CLCN3 Chloride channel protein in Gallus gallus

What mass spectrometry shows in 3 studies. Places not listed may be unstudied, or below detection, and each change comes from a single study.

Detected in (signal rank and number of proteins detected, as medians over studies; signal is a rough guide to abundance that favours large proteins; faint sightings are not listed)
• brain — rank 3500 of 6300 (1 study)
• DT40 cells — rank 3500 of 6100 (1 study)

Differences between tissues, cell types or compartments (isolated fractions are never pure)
• Gallus gallus embryo cells | migrasomes (collagen) vs cell body | 1.4-fold higher (n=3)